**RIOK1 Serine/threonine-protein kinase RIO1, Drosophila melanogaster**

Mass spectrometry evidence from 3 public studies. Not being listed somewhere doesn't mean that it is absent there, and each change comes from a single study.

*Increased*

Fl(2)d knockdown vs lacZ control knockdown — Drosophila S2R+ cells — 2.7x (n=4)
Virilizer knockdown vs lacZ control knockdown — Drosophila S2R+ cells — 1.9x (n=4)

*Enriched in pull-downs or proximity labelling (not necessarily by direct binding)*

cytosolic V5-TurboID vs lacZ without TurboID — NeutrAvidin pull-downs of biotinylated proteins from fat body of non-ablated Drosophila melanogaster larvae, sampled at the 0 h time point — 13x (n=3)
formaldehyde crosslinked vs non-crosslinked — oligo-dT polyA+ RNA pull-downs from Drosophila S2 cells — 9.3x (n=3)